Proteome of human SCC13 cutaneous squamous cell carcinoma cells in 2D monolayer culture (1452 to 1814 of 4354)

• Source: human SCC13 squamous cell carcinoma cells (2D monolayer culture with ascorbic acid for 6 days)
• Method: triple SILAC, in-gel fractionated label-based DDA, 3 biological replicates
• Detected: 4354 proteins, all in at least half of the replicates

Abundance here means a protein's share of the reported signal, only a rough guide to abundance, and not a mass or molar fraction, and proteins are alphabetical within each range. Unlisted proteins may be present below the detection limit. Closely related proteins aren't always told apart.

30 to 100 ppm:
gene,name
AACS,Acetoacetyl-CoA synthetase
AAMP,Angio-associated migratory cell protein
ABI1,Abl interactor 1
ACADM,"Medium-chain specific acyl-CoA dehydrogenase, mitochondrial"
ACOT1/ACOT2,Acyl-coenzyme A thioesterase 1
ADD3,Gamma-adducin
ADRM1,Proteasomal ubiquitin receptor ADRM1
AFDN,Afadin
AGK,"Acylglycerol kinase, mitochondrial"
AGL,Glycogen debranching enzyme
AIP,AH receptor-interacting protein
AKAP1,"A-kinase anchor protein 1, mitochondrial"
AKAP13,A-kinase anchor protein 13
ALCAM,CD166 antigen
ALDH2,"Aldehyde dehydrogenase, mitochondrial"
AMPD2,AMP deaminase 2
ANAPC7,Anaphase-promoting complex subunit 7
ANKRD17,Ankyrin repeat domain-containing protein 17
ANP32E,Acidic leucine-rich nuclear phosphoprotein 32 family member E
AP1G2,AP-1 complex subunit gamma-like 2
AP1M1,AP-1 complex subunit mu-1
AP3M1,AP-3 complex subunit mu-1
APP,Amyloid-beta precursor protein
ARFIP1,Arfaptin-1
ARHGAP35,Rho GTPase-activating protein 35
ARHGEF28,Rho guanine nucleotide exchange factor 28
ARL6IP5,PRA1 family protein 3
ARPC1A,Actin-related protein 2/3 complex subunit 1A
ATF7IP,Activating transcription factor 7-interacting protein 1
ATP1B3,Sodium/potassium-transporting ATPase subunit beta-3
ATP2B1,Plasma membrane calcium-transporting ATPase 1
BCAM,Basal cell adhesion molecule
BLM,RecQ-like DNA helicase BLM
BUD23,18S rRNA (guanine-N(7))-methyltransferase
CAB39,Calcium-binding protein 39
CASP3,Caspase-3
CCDC6,Coiled-coil domain-containing protein 6
CD248,Endosialin
CD2AP,CD2-associated protein
CD2BP2,CD2 antigen cytoplasmic tail-binding protein 2
CDKN2AIP,CDKN2A-interacting protein
CHD1L,Chromodomain-helicase-DNA-binding protein 1-like
CHTF18,Chromosome transmission fidelity protein 18 homolog
CLCN7,H(+)/Cl(-) exchange transporter 7
CLNS1A,Methylosome subunit pICln
CLPB,Mitochondrial disaggregase
CLPTM1,Putative lipid scramblase CLPTM1
CMAS,N-acylneuraminate cytidylyltransferase
CMTR1,Cap-specific mRNA (nucleoside-2'-O-)-methyltransferase 1
COL16A1,Collagen alpha-1(XVI) chain
COL6A1,Collagen alpha-1(VI) chain
COPS6,COP9 signalosome complex subunit 6
CPD,Carboxypeptidase D
CPOX,"Oxygen-dependent coproporphyrinogen-III oxidase, mitochondrial"
CPS1,"Carbamoyl-phosphate synthase [ammonia], mitochondrial"
CPSF3,Cleavage and polyadenylation specificity factor subunit 3
CRK,Adapter molecule crk
CROCC,Rootletin
CSNK1A1,Casein kinase I isoform alpha
CSNK2A1/CSNK2A3,Casein kinase II subunit alpha
CSRP1,Cysteine and glycine-rich protein 1
CTCF,Transcriptional repressor CTCF
CYB5R3,NADH-cytochrome b5 reductase 3
DCPS,m7GpppX diphosphatase
DDAH1,"N(G),N(G)-dimethylarginine dimethylaminohydrolase 1"
DDAH2,Putative hydrolase DDAH2
DDX10,Probable ATP-dependent RNA helicase DDX10
DDX50,ATP-dependent RNA helicase DDX50
DDX54,ATP-dependent RNA helicase DDX54
DDX56,Probable ATP-dependent RNA helicase DDX56
DGKA,Diacylglycerol kinase alpha
DHCR24,Delta(24)-sterol reductase
DHRS7,Dehydrogenase/reductase SDR family member 7
DHX57,Putative ATP-dependent RNA helicase DHX57
DHX8,ATP-dependent RNA helicase DHX8
DIMT1,Dimethyladenosine transferase
DLG1,Disks large homolog 1
DNAAF5,Dynein axonemal assembly factor 5
DPF2,Zinc finger protein ubi-d4
DPP9,Dipeptidyl peptidase 9
DTX3L,E3 ubiquitin-protein ligase DTX3L
E9PSI1,Transmembrane 9 superfamily member
EBNA1BP2,Probable rRNA-processing protein EBP2
EFL1,Elongation factor-like GTPase 1
EIF3C/EIF3CL,Eukaryotic translation initiation factor 3 subunit C
EIPR1,EARP and GARP complex-interacting protein 1
ENG,Endoglin
EPS15L1,Epidermal growth factor receptor substrate 15-like 1
EPS8,Epidermal growth factor receptor kinase substrate 8
ERAP1,Endoplasmic reticulum aminopeptidase 1
ETHE1,"Persulfide dioxygenase ETHE1, mitochondrial"
EXOC2,Exocyst complex component 2
EXOC4,Exocyst complex component 4
EXOC7,Exocyst complex component 7
EXOSC3,Exosome complex component RRP40
EXOSC6,Exosome complex component MTR3
EXOSC8,Exosome complex component RRP43
F11R,Junctional adhesion molecule A
FAF2,FAS-associated factor 2
FBN2,Fibrillin-2
FBXO2,F-box only protein 2
FIP1L1,Pre-mRNA 3'-end-processing factor FIP1
FKBP8,Peptidyl-prolyl cis-trans isomerase FKBP8
FLOT1,Flotillin-1
FNDC3A,Fibronectin type-III domain-containing protein 3A
FTSJ3,pre-rRNA 2'-O-ribose RNA methyltransferase FTSJ3
FXR2,RNA-binding protein FXR2
GALK1,Galactokinase
GET3,ATPase GET3
GIGYF2,GRB10-interacting GYF protein 2
GNAS,Guanine nucleotide-binding protein G(s) subunit alpha isoforms XLas
GNL1,Guanine nucleotide-binding protein-like 1
GOLT1B,Vesicle transport protein GOT1B
GORASP2,Golgi reassembly-stacking protein 2
GRPEL1,"GrpE protein homolog 1, mitochondrial"
GRSF1,G-rich sequence factor 1
GTF3C2,General transcription factor 3C polypeptide 2
GTPBP1,GTP-binding protein 1
H1-0,Histone H1.0
HELZ2,3'-5' exoribonuclease HELZ2
HIBADH,"3-hydroxyisobutyrate dehydrogenase, mitochondrial"
HTT,Huntingtin
IDI1,Isopentenyl-diphosphate Delta-isomerase 1
IFI35,Interferon-induced 35 kDa protein
IFIT2,Interferon-induced protein with tetratricopeptide repeats 2
IFRD1,Interferon-related developmental regulator 1
ILVBL,2-hydroxyacyl-CoA lyase 2
IRF6,Interferon regulatory factor 6
ITGAV,Integrin alpha-V
ITPR3,"Inositol 1,4,5-trisphosphate-gated calcium channel ITPR3"
JPT1,Jupiter microtubule associated homolog 1
KANK2,KN motif and ankyrin repeat domain-containing protein 2
KIF2A,Kinesin-like protein KIF2A
KIF4A,Chromosome-associated kinesin KIF4A
KIFBP,KIF-binding protein
KMT2A,Histone-lysine N-methyltransferase 2A
KPNA3,Importin subunit alpha-4
KRR1,KRR1 small subunit processome component homolog
LACTB2,Endoribonuclease LACTB2
LANCL1,Glutathione S-transferase LANCL1
LARP4B,La-related protein 4B
LAS1L,Ribosomal biogenesis protein LAS1L
LEMD2,LEM domain-containing protein 2
LEMD3,Inner nuclear membrane protein Man1
LGALS3,Galectin-3
LIG1,DNA ligase 1
LIG3,DNA ligase 3
LRPAP1,Alpha-2-macroglobulin receptor-associated protein
LRRC40,Leucine-rich repeat-containing protein 40
LRSAM1,E3 ubiquitin-protein ligase LRSAM1
LSG1,Large subunit GTPase 1 homolog
MALT1,Mucosa-associated lymphoid tissue lymphoma translocation protein 1
MAN1B1,"Endoplasmic reticulum mannosyl-oligosaccharide 1,2-alpha-mannosidase"
MAP1A,Microtubule-associated protein 1A
MAP2K2,Dual specificity mitogen-activated protein kinase kinase 2
MARK2,Serine/threonine-protein kinase MARK2
MBNL1,Muscleblind-like protein 1
MBOAT7,Membrane-bound acylglycerophosphatidylinositol O-acyltransferase MBOAT7
MCCC1,"Methylcrotonoyl-CoA carboxylase subunit alpha, mitochondrial"
MDN1,Midasin
ME1,NADP-dependent malic enzyme
ME2,"NAD-dependent malic enzyme, mitochondrial"
MEMO1,Protein MEMO1
MEPCE,7SK snRNA methylphosphate capping enzyme
MIA2,Melanoma inhibitory activity protein 2
MISP,Mitotic interactor and substrate of PLK1
MORC3,MORC family CW-type zinc finger protein 3
MRC2,C-type mannose receptor 2
MRPL15,Large ribosomal subunit protein uL15m
MRPL37,Large ribosomal subunit protein mL37
MRPL38,Large ribosomal subunit protein mL38
MRPS18B,Small ribosomal subunit protein mS40
MTA1,Metastasis-associated protein MTA1
MTCL2,Microtubule cross-linking factor 2
MTIF2,"Translation initiation factor IF-2, mitochondrial"
NAA25,"N-alpha-acetyltransferase 25, NatB auxiliary subunit"
NBAS,NBAS subunit of NRZ tethering complex
NCAPG,Condensin complex subunit 3
NCOR1,Nuclear receptor corepressor 1
NCSTN,Nicastrin
NDUFV1,"NADH dehydrogenase [ubiquinone] flavoprotein 1, mitochondrial"
NELFE,Negative elongation factor E
NFKB2,Nuclear factor NF-kappa-B p100 subunit
NFXL1,NF-X1-type zinc finger protein NFXL1
NGDN,Neuroguidin
NMI,N-myc-interactor
NOL11,Nucleolar protein 11
NOSIP,Nitric oxide synthase-interacting protein
NPC2,NPC intracellular cholesterol transporter 2
NSDHL,"Sterol-4-alpha-carboxylate 3-dehydrogenase, decarboxylating"
NT5E,5'-nucleotidase
NTHL1,Endonuclease III-like protein 1
NUMB,Protein numb homolog
NUP35,Nucleoporin NUP35
NUP37,Nucleoporin Nup37
NUP54,Nucleoporin p54
NUP85,Nuclear pore complex protein Nup85
NXN,Nucleoredoxin
OCIAD1,OCIA domain-containing protein 1
OGFR,Opioid growth factor receptor
OSBPL3,Oxysterol-binding protein-related protein 3
OSGEP,tRNA N6-adenosine threonylcarbamoyltransferase
OTUD4,OTU domain-containing protein 4
P3H3,Prolyl 3-hydroxylase 3
PAPSS2,Bifunctional 3'-phosphoadenosine 5'-phosphosulfate synthase 2
PARP12,Protein mono-ADP-ribosyltransferase PARP12
PARP4,Protein mono-ADP-ribosyltransferase PARP4
PBDC1,Protein PBDC1
PBK,Lymphokine-activated killer T-cell-originated protein kinase
PCMT1,Protein-L-isoaspartate(D-aspartate) O-methyltransferase
PCNP,PEST proteolytic signal-containing nuclear protein
PDAP1,28 kDa heat- and acid-stable phosphoprotein
PDIA5,Protein disulfide-isomerase A5
PDXK,Pyridoxal kinase
PEBP1,Phosphatidylethanolamine-binding protein 1
PGLS,6-phosphogluconolactonase
PGM3,Phosphoacetylglucosamine mutase
PHAX,Phosphorylated adapter RNA export protein
PHF3,PHD finger protein 3
PIK3C2A,Phosphatidylinositol 4-phosphate 3-kinase C2 domain-containing subunit alpha
POLD2,DNA polymerase delta subunit 2
POLR1B,DNA-directed RNA polymerase I subunit RPA2
POTEKP,Putative beta-actin-like protein 3
PPFIBP1,Liprin-beta-1
PPIP5K2,Inositol hexakisphosphate and diphosphoinositol-pentakisphosphate kinase 2
PPM1A,Protein phosphatase 1A
PPME1,Protein phosphatase methylesterase 1
PPP1CC,Serine/threonine-protein phosphatase PP1-gamma catalytic subunit
PPP1R9B,Neurabin-2
PPP2R5E,Serine/threonine-protein phosphatase 2A 56 kDa regulatory subunit epsilon isoform
PPP4C,Serine/threonine-protein phosphatase 4 catalytic subunit
PPP6C,Serine/threonine-protein phosphatase 6 catalytic subunit
PRDX4,Peroxiredoxin-4
PRKAR1A,cAMP-dependent protein kinase type I-alpha regulatory subunit
PRMT3,Protein arginine N-methyltransferase 3
PRPF31,U4/U6 small nuclear ribonucleoprotein Prp31
PRPS2,Ribose-phosphate pyrophosphokinase 2
PSIP1,PC4 and SFRS1-interacting protein
PSMB1,Proteasome subunit beta type-1
PTCD3,Small ribosomal subunit protein mS39
PTGES2,Prostaglandin E synthase 2
PTPA,Serine/threonine-protein phosphatase 2A activator
PWP1,Periodic tryptophan protein 1 homolog
PYCR3,Pyrroline-5-carboxylate reductase 3
Q6ZSR9,Uncharacterized protein FLJ45252
RAB13,Ras-related protein Rab-13
RAB5C,Ras-related protein Rab-5C
RABGGTA,Geranylgeranyl transferase type-2 subunit alpha
RAD23A,UV excision repair protein RAD23 homolog A
RAF1,RAF proto-oncogene serine/threonine-protein kinase
RANBP9,Ran-binding protein 9
RAP1GDS1,Rap1 GTPase-GDP dissociation stimulator 1
RASA1,Ras GTPase-activating protein 1
RB1,Retinoblastoma-associated protein
RBM19,Probable RNA-binding protein 19
RBM26,RNA-binding protein 26
RBM27,RNA-binding protein 27
RBM6,RNA-binding protein 6
RBMS1,"RNA-binding motif, single-stranded-interacting protein 1"
RFC2,Replication factor C subunit 2
RFC3,Replication factor C subunit 3
RFC4,Replication factor C subunit 4
ROCK2,Rho-associated protein kinase 2
RPA2,Replication protein A 32 kDa subunit
RPF2,Ribosome production factor 2 homolog
RPL11,Large ribosomal subunit protein uL5
RPRD1B,Regulation of nuclear pre-mRNA domain-containing protein 1B
RRAGA/RRAGB,Ras-related GTP-binding protein A
RREB1,Ras-responsive element-binding protein 1
RTKN,Rhotekin
RTRAF,"RNA transcription, translation and transport factor protein"
SACM1L,Phosphatidylinositol-3-phosphatase SAC1
SAMM50,Sorting and assembly machinery component 50 homolog
SCYL2,SCY1-like protein 2
SEC24A,Protein transport protein Sec24A
SEH1L,Nucleoporin SEH1
SEPTIN10,Septin-10
SF3A2,Splicing factor 3A subunit 2
SH3BP1,SH3 domain-binding protein 1
SH3BP4,SH3 domain-binding protein 4
SH3KBP1,SH3 domain-containing kinase-binding protein 1
SIPA1L1,Signal-induced proliferation-associated 1-like protein 1
SLC1A5,Neutral amino acid transporter B(0)
SLC25A12,"Electrogenic aspartate/glutamate antiporter SLC25A12, mitochondrial"
SLC25A22,Mitochondrial glutamate carrier 1
SLC25A24,Mitochondrial adenyl nucleotide antiporter SLC25A24
SLC27A3,Long-chain fatty acid transport protein 3
SLFN5,Schlafen family member 5
SMN1,Survival motor neuron protein
SMS,Spermine synthase
SNAP29,Synaptosomal-associated protein 29
SNRPB2,U2 small nuclear ribonucleoprotein B''
SNX27,Sorting nexin-27
SNX5,Sorting nexin-5
SP140L,Nuclear body protein SP140-like protein
SPARC,SPARC
SPATS2L,SPATS2-like protein
SPTBN2,"Spectrin beta chain, non-erythrocytic 2"
SRBD1,S1 RNA-binding domain-containing protein 1
SRC,Proto-oncogene tyrosine-protein kinase Src
SSR1,Translocon-associated protein subunit alpha
STOM,Stomatin
STRN,Striatin
STRN3,Striatin-3
STXBP3,Syntaxin-binding protein 3
SUMF2,Inactive C-alpha-formylglycine-generating enzyme 2
SUN2,SUN domain-containing protein 2
SYMPK,Symplekin
SYNE2,Nesprin-2
SYPL1,Synaptophysin-like protein 1
TACC3,Transforming acidic coiled-coil-containing protein 3
TAGLN2,Transgelin-2
TAP1,Antigen peptide transporter 1
TAPBP,Tapasin
TBC1D10B,TBC1 domain family member 10B
TBCE,Tubulin-specific chaperone E
TECR,Very-long-chain enoyl-CoA reductase
THBS2,Thrombospondin-2
THOC1,THO complex subunit 1
THOC5,THO complex subunit 5
THOC6,THO complex subunit 6
TIMM44,Mitochondrial import inner membrane translocase subunit TIM44
TIMM50,Mitochondrial import inner membrane translocase subunit TIM50
TK1,"Thymidine kinase, cytosolic"
TMEM43,Transmembrane protein 43
TNS1,Tensin-1
TOX4,TOX high mobility group box family member 4
TP53I3,Quinone oxidoreductase PIG3
TRIM47,E3 ubiquitin-protein ligase TRIM47
TRIOBP,TRIO and F-actin-binding protein
TRMT1L,tRNA (guanine(27)-N(2))-dimethyltransferase
TSNAX,Translin-associated protein X
TTF2,Transcription termination factor 2
TYMP,Thymidine phosphorylase
UBA3,NEDD8-activating enzyme E1 catalytic subunit
UBE2Z,Ubiquitin-conjugating enzyme E2 Z
UBE3A,Ubiquitin-protein ligase E3A
UBE4A,Ubiquitin conjugation factor E4 A
UBE4B,Ubiquitin conjugation factor E4 B
UBLCP1,Ubiquitin-like domain-containing CTD phosphatase 1
UBQLN1,Ubiquilin-1
UCHL3,Ubiquitin carboxyl-terminal hydrolase isozyme L3
UFD1,Ubiquitin recognition factor in ER-associated degradation protein 1
UROD,Uroporphyrinogen decarboxylase
USP4,Ubiquitin carboxyl-terminal hydrolase 4
VPS11,Vacuolar protein sorting-associated protein 11 homolog
WASHC5,WASH complex subunit 5
WBP11,WW domain-binding protein 11
WDFY1,WD repeat and FYVE domain-containing protein 1
WDR18,WD repeat-containing protein 18
WDR43,WD repeat-containing protein 43
WDR46,WD repeat-containing protein 46
WDR5,WD repeat-containing protein 5
WDR6,tRNA (34-2'-O)-methyltransferase regulator WDR6
WDR64,WD repeat-containing protein 64
WTAP,Pre-mRNA-splicing regulator WTAP
XDH,Xanthine dehydrogenase/oxidase
XPNPEP1,Xaa-Pro aminopeptidase 1
XPOT,Exportin-T
YAP1,Transcriptional coactivator YAP1
ZC3H4,Zinc finger CCCH domain-containing protein 4
ZNF185,Zinc finger protein 185
ZNFX1,NFX1-type zinc finger-containing protein 1